Vibrio cholerae VC_1890 NADH dehydrogenase [Q9KQV8]

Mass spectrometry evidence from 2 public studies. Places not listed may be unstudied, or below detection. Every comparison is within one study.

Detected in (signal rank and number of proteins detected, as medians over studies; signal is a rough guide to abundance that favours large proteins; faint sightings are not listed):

cultured cells: rank 210 of 2200 (1 study)

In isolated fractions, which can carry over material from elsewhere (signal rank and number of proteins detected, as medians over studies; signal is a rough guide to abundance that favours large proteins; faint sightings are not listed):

cultured cells, membranes: rank 190 of 1700 (1 study)

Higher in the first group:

Vibrio cholerae cells | luxO and hapR double knockout vs luxO knockout | 1.8-fold (n=4)

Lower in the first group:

Vibrio cholerae cells | rpoN knockout vs wild type | 1.7-fold (n=4)
Vibrio cholerae cells | luxO knockout vs wild type | 1.7-fold (n=4)
Vibrio cholerae N16961 cells | hapR complemented vs parent strain | 1.6-fold (n=4)